## Staphylococcus aureus N5-carboxyaminoimidazole ribonucleotide synthase (purK) [Q2FZJ4]

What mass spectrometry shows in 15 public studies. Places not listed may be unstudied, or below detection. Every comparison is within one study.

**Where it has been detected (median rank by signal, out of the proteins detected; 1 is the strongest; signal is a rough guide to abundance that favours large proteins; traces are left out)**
• cultured cells	no. 440 of 1500 (11 studies, middle half 200 to 870)

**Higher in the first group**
• A549 cell infection environment vs TSB medium [ciprofloxacin-resistant Staphylococcus aureus (strain NCTC 8325 background)]: 28× (n=3)
• A549 cell infection environment vs TSB medium [ciprofloxacin-sensitive Staphylococcus aureus (strain NCTC 8325 background)]: 13× (n=3)
• monensin-resistant mutant 1 vs susceptible parent strain [Staphylococcus aureus USA300 JE2 strains grown in Mueller-Hinton broth]: 5.3× (n=2)
• monensin-resistant mutant 2 vs susceptible parent strain [Staphylococcus aureus USA300 JE2 strains grown in Mueller-Hinton broth]: 2.4× (n=2)
• monensin-resistant mutant 3 vs susceptible parent strain [Staphylococcus aureus USA300 JE2 strains grown in Mueller-Hinton broth]: 2.3× (n=2)
• monensin-resistant mutant 4 vs susceptible parent strain [Staphylococcus aureus USA300 JE2 strains grown in Mueller-Hinton broth]: 2.6× (n=2)
• 16 h vs 3 h of growth [secreted proteins from Staphylococcus aureus USA300 LAC cultures grown in TSB]: 1.8× (n=4)
• growth on bovine serum vs growth on BHI [Staphylococcus aureus JE2 (MRSA) cultures grown on agar]: 28× (n=5)
• growth in milk vs growth on BHI [Staphylococcus aureus JE2 (MRSA) cultures grown on agar]: 4× (n=5)

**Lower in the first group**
• pooled human serum (2 h) vs RPMI 1640 medium (2 h) [Staphylococcus aureus strain BPH2760 cultured cells]: 2× (n=6)
• pooled human serum (2 h) vs RPMI 1640 medium (2 h) [Staphylococcus aureus strain BPH2819 cultured cells]: 6.4× (n=6)
• crizotinib (0.5x MIC, 1 h) vs untreated [S. aureus Newman cultured in TSB]: 1.8× (n=3)
• crizotinib (0.5x MIC, 2 h) vs untreated [S. aureus Newman cultured in TSB]: 2.7× (n=3)
• 3.13 µM I16 vs DMSO, stationary phase [Staphylococcus aureus NCTC 8325 cultures in stationary growth phase]: 2.1× (n=3)
• 500 µM 2,2-dipyridyl (6 h) vs untreated [Staphylococcus aureus USA300 LAC wild-type cells grown in TSB]: 4.4× (n=3)
• growth in milk vs growth on bovine serum [Staphylococcus aureus JE2 (MRSA) cultures grown on agar]: 5× (n=5)